**PE O-22:2_20:4**

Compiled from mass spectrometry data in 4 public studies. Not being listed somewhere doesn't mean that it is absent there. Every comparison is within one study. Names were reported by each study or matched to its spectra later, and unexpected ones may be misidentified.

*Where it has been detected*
• blood (Homo sapiens) — 1 study
• adrenal gland (Mus musculus) — 1 study
• bone marrow myeloid cells (Mus musculus) — 1 study

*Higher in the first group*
• outer layer of 3D spheroid vs 2D monolayer [human HCT 116 colon carcinoma cells]: 3.5-fold (n=4)